## Small molecules identified in pork sausage

Pork sausage, a seasoned meat product, was frozen, extracted with ethanol and analysed by reverse-phase liquid chromatography with tandem mass spectrometry in positive ion mode. Compounds were named by matching fragment spectra to reference libraries. Sausages contain added spices, so plant compounds are expected alongside meat metabolites.

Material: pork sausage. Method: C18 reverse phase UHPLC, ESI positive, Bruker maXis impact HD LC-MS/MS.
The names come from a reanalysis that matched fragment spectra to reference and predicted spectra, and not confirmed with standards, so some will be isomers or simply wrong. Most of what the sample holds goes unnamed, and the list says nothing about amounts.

- Carnosine
- Feruloyltyramine
- N-Feruloyl-3-methoxytyramine
- Phenylalanine
- Piperanine
- Piperine
- Piperlonguminine
- Pipernonaline
- Piperolein B
- Piperylin
- Tryptophan

Most of the identifications are black pepper alkaloids, including piperine and related piperamides such as piperanine, piperylin, pipernonaline and piperlonguminine, which reflects the pepper seasoning. Carnosine comes from the meat itself.